CHLRE_15g639100v5 FAP195 Flagellar Associated Protein 195 in Chlamydomonas reinhardtii

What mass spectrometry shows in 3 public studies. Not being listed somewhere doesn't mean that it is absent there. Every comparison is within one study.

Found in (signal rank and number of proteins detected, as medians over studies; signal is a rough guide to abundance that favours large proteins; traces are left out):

cultured cells — rank 4000 of 9200 (2 studies, 2300 to 5800)

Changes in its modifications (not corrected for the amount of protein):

S303 phosphorylation (CHLRE_15g639100v5): Chlamydomonas reinhardtii cells; PetD ΔN vs wild type: 3.6x lower (n=4)
S307 phosphorylation (CHLRE_15g639100v5): Chlamydomonas reinhardtii cells; PetD ΔN vs wild type: 3.5x lower (n=4)
S316 phosphorylation (CHLRE_15g639100v5): Chlamydomonas reinhardtii cells; PetD ΔN vs wild type: quantified only in PetD ΔN (n=4)